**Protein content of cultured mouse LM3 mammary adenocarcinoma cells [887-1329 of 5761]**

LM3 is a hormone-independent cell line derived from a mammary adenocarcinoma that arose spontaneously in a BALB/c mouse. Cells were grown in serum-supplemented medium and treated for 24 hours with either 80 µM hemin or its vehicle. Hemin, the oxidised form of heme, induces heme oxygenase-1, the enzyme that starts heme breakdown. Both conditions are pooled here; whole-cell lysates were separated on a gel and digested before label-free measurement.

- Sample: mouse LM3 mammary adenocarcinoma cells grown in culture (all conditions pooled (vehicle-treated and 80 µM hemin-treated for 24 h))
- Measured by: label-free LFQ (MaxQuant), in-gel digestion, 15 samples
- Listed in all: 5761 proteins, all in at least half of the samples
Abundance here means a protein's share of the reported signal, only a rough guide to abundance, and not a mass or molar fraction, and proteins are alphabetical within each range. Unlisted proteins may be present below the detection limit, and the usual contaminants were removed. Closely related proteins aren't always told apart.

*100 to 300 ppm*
gene,name
Abhd11,sn-1-specific diacylglycerol lipase ABHD11
Abracl,Costars family protein ABRACL
Acads,"Short-chain specific acyl-CoA dehydrogenase, mitochondrial"
Acin1,Apoptotic chromatin condensation inducer in the nucleus
Aco1,Cytoplasmic aconitate hydratase
Acp1,Low molecular weight phosphotyrosine protein phosphatase
Acsl3,Fatty acid CoA ligase Acsl3
Acsl4,Long-chain-fatty-acid--CoA ligase 4
Acy1,Aminoacylase-1
Ada,Adenosine deaminase
Afg2a,ATPase family gene 2 protein homolog A
Ahnak2,
Ak4,"Adenylate kinase 4, mitochondrial"
Akap9,A kinase anchor protein 9
Aldh7a1,Alpha-aminoadipic semialdehyde dehydrogenase
Aldh9a1,4-trimethylaminobutyraldehyde dehydrogenase
Aldoc,Fructose-bisphosphate aldolase C
Anp32e,Acidic leucine-rich nuclear phosphoprotein 32 family member E
Ap1g1,AP-1 complex subunit gamma-1
Ap1m2,AP-1 complex subunit mu-2
Ap2a1,AP-2 complex subunit alpha-1
Ap2m1,AP-2 complex subunit mu
Apeh,Acylamino-acid-releasing enzyme
Apex1,DNA repair nuclease/redox regulator APEX1
Arf4,ADP-ribosylation factor 4
Arpc3,Actin-related protein 2/3 complex subunit 3
Arpc5,Actin-related protein 2/3 complex subunit 5
Asah1,Acid ceramidase
Atad1,Outer mitochondrial transmembrane helix translocase
Atad3a,ATPase family AAA domain-containing protein 3A
Atl3,Atlastin-3
Atox1,Copper transport protein ATOX1
Atp13a1,Endoplasmic reticulum transmembrane helix translocase
Atp2b1,Plasma membrane calcium-transporting ATPase 1
Atp5f1d,"ATP synthase F(1) complex subunit delta, mitochondrial"
Atp5me,"ATP synthase F(0) complex subunit e, mitochondrial"
Atp5mf,"ATP synthase F(0) complex subunit f, mitochondrial"
Atp5mg,"ATP synthase F(0) complex subunit g, mitochondrial"
Atp6v1e1,V-type proton ATPase subunit E 1
Bag2,BAG family molecular chaperone regulator 2
Banf1,Barrier-to-autointegration factor
Bid,BH3-interacting domain death agonist
Birc6,Dual E2 ubiquitin-conjugating enzyme/E3 ubiquitin-protein ligase BIRC6
Bop1,Ribosome biogenesis protein BOP1
Bpnt1,"3'(2'),5'-bisphosphate nucleotidase 1"
Bub3,Mitotic checkpoint protein BUB3
Capn2,Calpain-2 catalytic subunit
Capns1,Calpain small subunit 1
Capza2,F-actin-capping protein subunit alpha-2
Casp3,Caspase-3
Cast,Calpastatin
Cat,Catalase
Cbx1,Chromobox protein homolog 1
Ccar1,Cell division cycle and apoptosis regulator protein 1
Cd2ap,CD2-associated protein
Cdc5l,Cell division cycle 5-like protein
Cfdp1,Craniofacial development protein 1
Chchd3,MICOS complex subunit Mic19
Chordc1,Cysteine and histidine-rich domain-containing protein 1
Cldn3,Claudin-3
Clta,Clathrin light chain A
Cluh,Clustered mitochondria protein homolog
Cmpk1,UMP-CMP kinase
Colgalt1,Procollagen galactosyltransferase 1
Comt,Catechol O-methyltransferase
Copb2,Coatomer subunit beta'
Cope,Coatomer subunit epsilon
Copg2,Coatomer subunit gamma-2
Cops3,COP9 signalosome complex subunit 3
Cops5,COP9 signalosome complex subunit 5
Cops6,COP9 signalosome complex subunit 6
Cops7a,COP9 signalosome complex subunit 7a
Cops8,COP9 signalosome complex subunit 8
Cox6a1,"Cytochrome c oxidase subunit 6A1, mitochondrial"
Cox6b1,Cytochrome c oxidase subunit 6B1
Cpne3,Copine-3
Cpox,"Oxygen-dependent coproporphyrinogen-III oxidase, mitochondrial"
Cpsf6,Cleavage and polyadenylation specificity factor subunit 6
Crk,Adapter molecule crk
Crybg1,Crystallin beta-gamma domain containing 1
Csnk2b,Casein kinase II subunit beta
Ctbp1,C-terminal-binding protein 1
Ctsb,Cathepsin B
Ctsd,Cathepsin D
Ctsz,Cathepsin Z
Cul1,Cullin-1
Cul2,Cullin-2
Cul3,Cullin-3
Cul4b,Cullin-4B
Cul5,Cullin-5
Cyb5r1,NADH-cytochrome b5 reductase 1
Cyfip1,Cytoplasmic FMR1-interacting protein 1
Cyrib,CYFIP-related Rac1 interactor B
Dap3,Small ribosomal subunit protein mS29
Dbnl,Drebrin-like protein
Dbt,"Lipoamide acyltransferase component of branched-chain alpha-keto acid dehydrogenase complex, mitochondrial"
Ddx19a,ATP-dependent RNA helicase DDX19A
Ddx24,ATP-dependent RNA helicase DDX24
Ddx27,Probable ATP-dependent RNA helicase DDX27
Ddx39b,Spliceosome RNA helicase Ddx39b
Ddx42,ATP-dependent RNA helicase DDX42
Ddx46,Probable ATP-dependent RNA helicase DDX46
Ddx47,Probable ATP-dependent RNA helicase DDX47
Ddx6,Probable ATP-dependent RNA helicase DDX6
Dhfr,Dihydrofolate reductase
Dhx30,ATP-dependent RNA helicase DHX30
Diaph1,Protein diaphanous homolog 1
Dlg1,Disks large homolog 1
Dnajb11,DnaJ homolog subfamily B member 11
Dnajc13,DnaJ heat shock protein family (Hsp40) member C13
Dnajc2,DnaJ homolog subfamily C member 2
Dnajc7,DnaJ homolog subfamily C member 7
Dnajc8,DnaJ homolog subfamily C member 8
Dnmt1,DNA (cytosine-5)-methyltransferase 1
Dnpep,Aspartyl aminopeptidase
Dnph1,5-hydroxymethyl-dUMP N-hydrolase
Dock7,Dedicator of cytokinesis protein 7
Dpy30,Protein dpy-30 homolog
Dpysl2,Dihydropyrimidinase-related protein 2
Drg1,Developmentally-regulated GTP-binding protein 1
Drg2,Developmentally-regulated GTP-binding protein 2
Dsp,Desmoplakin
Dstn,Destrin
Dut,Deoxyuridine 5'-triphosphate nucleotidohydrolase
Dync1i2,Cytoplasmic dynein 1 intermediate chain 2
Dynll2,"Dynein light chain 2, cytoplasmic"
Ebna1bp2,Probable rRNA-processing protein EBP2
Eef1e1,Eukaryotic translation elongation factor 1 epsilon-1
Ehd4,EH domain-containing protein 4
Eif2b1,Translation initiation factor eIF2B subunit alpha
Eif2b4,Translation initiation factor eIF2B subunit delta
Eif3j1/Eif3j2,Eukaryotic translation initiation factor 3 subunit J-A
Emc1,ER membrane protein complex subunit 1
Emd,Emerin
Epcam,Epithelial cell adhesion molecule
Ephx1,Epoxide hydrolase 1
Eps8l2,Epidermal growth factor receptor kinase substrate 8-like protein 2
Erap1,Endoplasmic reticulum aminopeptidase 1
Ergic1,Endoplasmic reticulum-Golgi intermediate compartment protein 1
Erlin2,Erlin-2
Erp29,Endoplasmic reticulum resident protein 29
Erp44,Endoplasmic reticulum resident protein 44
Esyt1,Extended synaptotagmin-1
Ewsr1,RNA-binding protein EWS
Faf2,FAS-associated factor 2
FAM120A,Constitutive coactivator of PPAR-gamma-like protein 1
Fam162a,Protein FAM162A
Far1,Fatty acyl-CoA reductase 1
Fau,Ubiquitin-like FUBI-ribosomal protein eS30 fusion protein
Fen1,Flap endonuclease 1
Fip1l1,Pre-mRNA 3'-end-processing factor FIP1
Fkbp1a,Peptidyl-prolyl cis-trans isomerase FKBP1A
Ftsj3,pre-rRNA 2'-O-ribose RNA methyltransferase FTSJ3
Fubp3,Far upstream element (FUSE) binding protein 3
Fv4,MLV-related proviral Env polyprotein
G3bp2,Ras GTPase-activating protein-binding protein 2
Gaa,Lysosomal alpha-glucosidase
Gar1,H/ACA ribonucleoprotein complex subunit 1
Gclm,Glutamate--cysteine ligase regulatory subunit
Gemin5,Gem-associated protein 5
Get3,ATPase GET3
Glod4,Glyoxalase domain-containing protein 4
Gm2a,Ganglioside GM2 activator
Gmfb,Glia maturation factor beta
Gnas,Guanine nucleotide-binding protein G(s) subunit alpha isoforms short
Gsta1/Gsta2,Glutathione S-transferase A1
Gstt3,glutathione transferase
Gtf2i,General transcription factor II-I
Gtpbp1,GTP-binding protein 1
Gusb,Beta-glucuronidase
Gys1,"Glycogen [starch] synthase, muscle"
Hadh,"Hydroxyacyl-coenzyme A dehydrogenase, mitochondrial"
Hdac1,Histone deacetylase 1
Hibadh,"3-hydroxyisobutyrate dehydrogenase, mitochondrial"
Hic2,Hypermethylated in cancer 2 protein
Hk2,Hexokinase-2
Hmbs,Porphobilinogen deaminase
Hmox1,Heme oxygenase 1
Hmox2,Heme oxygenase 2
Hnrnpll,Heterogeneous nuclear ribonucleoprotein L-like
Hnrnpr,Heterogeneous nuclear ribonucleoprotein Q
Hnrnpul2,Heterogeneous nuclear ribonucleoprotein U-like protein 2
Hspa14,Heat shock 70 kDa protein 14
Htra2,"Serine protease HTRA2, mitochondrial"
Idi1,Isopentenyl-diphosphate Delta-isomerase 1
Impa1,Inositol monophosphatase 1
Ints7,Integrator complex subunit 7
Ipo4,Importin-4
Itgb4,Integrin beta-4
Itpr3,"Inositol 1,4,5-trisphosphate-gated calcium channel ITPR3"
Jup,Junction plakoglobin
Kpna4,Importin subunit alpha-3
Lama5,Laminin subunit alpha-5
Lamb1,Laminin subunit beta-1
Lamp2,Lysosome-associated membrane glycoprotein 2
Larp4,La-related protein 4
Lcn2,Neutrophil gelatinase-associated lipocalin
Lman1,Protein ERGIC-53
Lman2,Vesicular integral-membrane protein VIP36
Lrba,Lipopolysaccharide-responsive and beige-like anchor protein
Lrrc40,Leucine-rich repeat-containing protein 40
Lrrfip1,Leucine-rich repeat flightless-interacting protein 1
Lsm6,U6 snRNA-associated Sm-like protein LSm6
Luc7l2,Putative RNA-binding protein Luc7-like 2
Lyar,Cell growth-regulating nucleolar protein
Magoh,Protein mago nashi homolog
Manf,Mesencephalic astrocyte-derived neurotrophic factor
Maoa,Amine oxidase [flavin-containing] A
Map1b,Microtubule-associated protein 1B
Map2k1,Dual specificity mitogen-activated protein kinase kinase 1
Map2k2,Dual specificity mitogen-activated protein kinase kinase 2
Mat2a,S-adenosylmethionine synthase isoform type-2
Mccc2,"Methylcrotonoyl-CoA carboxylase beta chain, mitochondrial"
Me1,NADP-dependent malic enzyme
Memo1,Protein MEMO1
Metap1,Methionine aminopeptidase 1
Mgst1,Microsomal glutathione S-transferase 1
Mmut,"Methylmalonyl-CoA mutase, mitochondrial"
Mov10,Putative helicase MOV-10
Mpst,3-mercaptopyruvate sulfurtransferase
Mrpl12,Large ribosomal subunit protein bL12m
Mrto4,mRNA turnover protein 4 homolog
Msh2,DNA mismatch repair protein Msh2
Msh6,DNA mismatch repair protein Msh6
Mta2,Metastasis-associated protein MTA2
Mtdh,Protein LYRIC
Mtpn,Myotrophin
Mtrex,Exosome RNA helicase MTR4
Mvp,Major vault protein
Mydgf,Myeloid-derived growth factor
Myef2,Myelin expression factor 2
Myg1,MYG1 exonuclease
Nae1,NEDD8-activating enzyme E1 regulatory subunit
Nans,N-acetylneuraminate-9-phosphate synthase
Nap1l4,Nucleosome assembly protein 1-like 4
Nat10,RNA cytidine acetyltransferase
Naxe,NAD(P)H-hydrate epimerase
Ncapd2,Condensin complex subunit 1
Ncln,BOS complex subunit NCLN
Ndrg2,Protein NDRG2
Ndufa9,"NADH dehydrogenase [ubiquinone] 1 alpha subcomplex subunit 9, mitochondrial"
Ndufs2,"NADH dehydrogenase [ubiquinone] iron-sulfur protein 2, mitochondrial"
Ndufs3,"NADH dehydrogenase [ubiquinone] iron-sulfur protein 3, mitochondrial"
Ndufv1,"NADH dehydrogenase [ubiquinone] flavoprotein 1, mitochondrial"
Nfkb2,Nuclear factor NF-kappa-B p100 subunit
Nif3l1,NIF3-like protein 1
Nifk,MKI67 FHA domain-interacting nucleolar phosphoprotein
Nip7,60S ribosome subunit biogenesis protein NIP7 homolog
Nipsnap1,Protein NipSnap homolog 1
Nln,"Neurolysin, mitochondrial"
Nob1,RNA-binding protein NOB1
Nol6,Nucleolar protein 6
Nomo1,BOS complex subunit NOMO1
Npepl1,Probable aminopeptidase NPEPL1
Nploc4,Nuclear protein localization protein 4 homolog
Npm3,Nucleoplasmin-3
Nt5c,"5'(3')-deoxyribonucleotidase, cytosolic type"
Nub1,NEDD8 ultimate buster 1
Nucb2,Nucleobindin-2
Nudcd2,NudC domain-containing protein 2
Nup133,Nuclear pore complex protein Nup133
Nup153,Nuclear pore complex protein Nup153
Nup210,Nuclear pore membrane glycoprotein 210
Nup214,Nuclear pore complex protein Nup214
Nup85,Nuclear pore complex protein Nup85
Nutf2,Nuclear transport factor 2
Ogt,UDP-N-acetylglucosamine--peptide N-acetylglucosaminyltransferase 110 kDa subunit
Osbpl3,Oxysterol-binding protein
Pafah1b1,Platelet-activating factor acetylhydrolase IB subunit beta
Pafah1b2,Platelet-activating factor acetylhydrolase IB subunit alpha2
Pafah1b3,Platelet-activating factor acetylhydrolase IB subunit alpha1
Pawr,PRKC apoptosis WT1 regulator protein
Pc,"Pyruvate carboxylase, mitochondrial"
Pcmt1,Protein-L-isoaspartate(D-aspartate) O-methyltransferase
Pcnp,PEST proteolytic signal-containing nuclear protein
Pdcd5,Programmed cell death protein 5
Pdcd6,Programmed cell death protein 6
Pdlim7,PDZ and LIM domain protein 7
Pds5b,Sister chromatid cohesion protein PDS5 homolog B
Pelp1,"Proline-, glutamic acid- and leucine-rich protein 1"
Pes1,Pescadillo homolog
Pfdn2,Prefoldin subunit 2
Pfdn5,Prefoldin subunit 5
Pfkp,"ATP-dependent 6-phosphofructokinase, platelet type"
Pgam5,"Serine/threonine-protein phosphatase PGAM5, mitochondrial"
Pgm2,Phosphopentomutase
Pgrmc1,Membrane-associated progesterone receptor component 1
Picalm,Phosphatidylinositol-binding clathrin assembly protein
Pitpna,Phosphatidylinositol transfer protein alpha isoform
Pkp3,Plakophilin-3
Plod3,Multifunctional procollagen lysine hydroxylase and glycosyltransferase LH3
Plpbp,Pyridoxal phosphate homeostasis protein
Plxnb2,Plexin-B2
Pnn,Pinin
Pnpt1,"Polyribonucleotide nucleotidyltransferase 1, mitochondrial"
Poldip3,Polymerase delta-interacting protein 3
Polr2b,DNA-directed RNA polymerase II subunit RPB2
Ppa2,"Inorganic pyrophosphatase 2, mitochondrial"
Ppm1g,Protein phosphatase 1G
Ppp1r12a,Protein phosphatase 1 regulatory subunit 12A
Ppp1r7,Protein phosphatase 1 regulatory subunit 7
Ppp2cb,Serine/threonine-protein phosphatase 2A catalytic subunit beta isoform
Ppp2r2a,Serine/threonine-protein phosphatase 2A 55 kDa regulatory subunit B alpha isoform
Ppp3ca,Protein phosphatase 3 catalytic subunit alpha
Ppp5c,Serine/threonine-protein phosphatase 5
Prkaca,cAMP-dependent protein kinase catalytic subunit alpha
Prkar1a,cAMP-dependent protein kinase type I-alpha regulatory subunit
Prkar2b,cAMP-dependent protein kinase type II-beta regulatory subunit
Prmt5,Protein arginine N-methyltransferase 5
Prpf31,U4/U6 small nuclear ribonucleoprotein Prp31
Prpf40a,Pre-mRNA-processing factor 40 homolog A
Prpf6,Pre-mRNA-processing factor 6
Prpsap2,Phosphoribosyl pyrophosphate synthase-associated protein 2
Prrc2a,Protein PRRC2A
Ptbp3,Polypyrimidine tract-binding protein 3
Ptgs1,Prostaglandin G/H synthase 1
Ptma,Prothymosin alpha
Ptpn11,Tyrosine-protein phosphatase non-receptor type 11
Ptrh2,"Peptidyl-tRNA hydrolase 2, mitochondrial"
Pura,Transcriptional activator protein Pur-alpha
Pycr1,"Pyrroline-5-carboxylate reductase 1, mitochondrial"
Pycr3,Pyrroline-5-carboxylate reductase 3
Rab10,Ras-related protein Rab-10
Rab14,Ras-related protein Rab-14
Rab5a,Ras-related protein Rab-5A
Rab6a,Ras-related protein Rab-6A
Rad50,DNA repair protein RAD50
Rae1,mRNA export factor
Rap1a,Ras-related protein Rap-1A
Rap1gds1,Rap1 GTPase-GDP dissociation stimulator 1
Rbbp4,Histone-binding protein RBBP4
Rbm28,RNA-binding protein 28
Rbm39,RNA-binding protein 39
Rbm8a,RNA-binding protein 8A
Rcn2,Reticulocalbin-2
Rdh11,Retinol dehydrogenase 11
Reep5,Receptor expression-enhancing protein
Rfc2,Replication factor C subunit 2
Rhoa,Transforming protein RhoA
Rnpep,Aminopeptidase B
Rpa1,Replication protein A 70 kDa DNA-binding subunit
Rpf2,Ribosome production factor 2 homolog
Rpl30,Large ribosomal subunit protein eL30
Rpl37a,Large ribosomal subunit protein eL43
Rpl39,Large ribosomal subunit protein eL39
Rps6ka1,Ribosomal protein S6 kinase
Rrp1b,Ribosomal RNA processing protein 1 homolog B
Rrs1,Ribosome biogenesis regulatory protein homolog
Rsu1,Ras suppressor protein 1
Rtn3,Reticulon-3
RTRAF,"RNA transcription, translation and transport factor protein"
Sacm1l,Phosphatidylinositol-3-phosphatase SAC1
Safb,Scaffold attachment factor B1
Samm50,Sorting and assembly machinery component 50 homolog
Sar1a,Small COPII coat GTPase SAR1A
Sart3,"Spliceosome associated factor 3, U4/U6 recycling protein"
Sbds,Ribosome maturation protein SBDS
Scfd1,Sec1 family domain-containing protein 1
Scp2,Sterol carrier protein 2
Scrib,Protein scribble homolog
Sdc1,Syndecan-1
Sdhb,"Succinate dehydrogenase [ubiquinone] iron-sulfur subunit, mitochondrial"
Sec22b,Vesicle-trafficking protein SEC22b
Sec23b,Protein transport protein Sec23B
Sec23ip,SEC23-interacting protein
Sec24c,"SEC24 homolog C, COPII coat complex component"
Sec61a1,Protein transport protein Sec61 subunit alpha isoform 1
Sephs1,"Selenide, water dikinase 1"
Sgpl1,Sphingosine-1-phosphate lyase 1
Shtn1,Shootin-1
Slc16a3,Monocarboxylate transporter 4
Slc1a5,Neutral amino acid transporter B(0)
Slc25a1,"Tricarboxylate transport protein, mitochondrial"
Slc25a11,Mitochondrial 2-oxoglutarate/malate carrier protein
Slirp,"SRA stem-loop-interacting RNA-binding protein, mitochondrial"
Slk,STE20-like serine/threonine-protein kinase
Smarcc1,SWI/SNF complex subunit SMARCC1
Smu1,WD40 repeat-containing protein SMU1
Snrnp40,U5 small nuclear ribonucleoprotein 40 kDa protein
Snrpe,Small nuclear ribonucleoprotein E
Snrpg,Small nuclear ribonucleoprotein G
Snu13,NHP2-like protein 1
Snw1,SNW domain-containing protein 1
Snx12,Sorting nexin-12
Snx2,Sorting nexin-2
Snx3,Sorting nexin-3
Son,Protein SON
Sptbn2,Spectrin beta chain
Srpk1,SRSF protein kinase 1
Srpra,Signal recognition particle receptor subunit alpha
Srprb,Signal recognition particle receptor subunit beta
Srsf5,Serine/arginine-rich splicing factor 5
Ssrp1,FACT complex subunit SSRP1
Stat3,Signal transducer and activator of transcription 3
Stmn1,Stathmin
Stt3a,Dolichyl-diphosphooligosaccharide--protein glycosyltransferase subunit STT3A
Sub1,Activated RNA polymerase II transcriptional coactivator p15
Supt5h,Transcription elongation factor SPT5
Swap70,Switch-associated protein 70
Sympk,Symplekin
Tbcd,Tubulin-specific chaperone D
Tes,Testin
Tfg,TFG protein
Tgm2,Protein-glutamine gamma-glutamyltransferase 2
Timm50,Mitochondrial import inner membrane translocase subunit TIM50
Tjp1,Tight junction protein 1
Tmed9,Transmembrane emp24 domain-containing protein 9
Tnks1bp1,182 kDa tankyrase-1-binding protein
Tnpo3,Transportin-3
Tomm22,Mitochondrial import receptor subunit TOM22 homolog
Tomm34,Mitochondrial import receptor subunit TOM34
Tomm40,Mitochondrial import receptor subunit TOM40 homolog
Tpd52,Tumor protein D52
Tpm2,Tropomyosin beta chain
Tra2b,Transformer-2 protein homolog beta
Trnt1,"CCA tRNA nucleotidyltransferase 1, mitochondrial"
Tspo,Translocator protein
Tsr1,Pre-rRNA-processing protein TSR1 homolog
Twf1,Twinfilin-1
U2af1,Splicing factor U2AF 35 kDa subunit
U2surp,U2 snRNP-associated SURP motif-containing protein
Uba3,NEDD8-activating enzyme E1 catalytic subunit
Ubap2,Ubiquitin-associated protein 2
Ube2m,NEDD8-conjugating enzyme Ubc12
Ubqln1,Ubiquilin-1
Ubqln2,Ubiquilin-2
Ubtf,Nucleolar transcription factor 1
Ubxn1,UBX domain-containing protein 1
Ugdh,UDP-glucose 6-dehydrogenase
Ugp2,UTP--glucose-1-phosphate uridylyltransferase
Uqcrb,Cytochrome b-c1 complex subunit 7
Uqcrfs1,"Cytochrome b-c1 complex subunit Rieske, mitochondrial"
Uqcrq,Cytochrome b-c1 complex subunit 8
Usp10,Ubiquitin carboxyl-terminal hydrolase 10
Utp20,Small subunit processome component 20 homolog
Vps29,Vacuolar protein sorting-associated protein 29
Vps4b,Vacuolar protein sorting-associated protein 4B
Wdr43,WD repeat-containing protein 43
Xdh,Xanthine dehydrogenase/oxidase
Yap1,Transcriptional coactivator YAP1
Yars2,"Tyrosine--tRNA ligase, mitochondrial"
Ythdf3,YTH domain-containing family protein 3
Zyx,Zyxin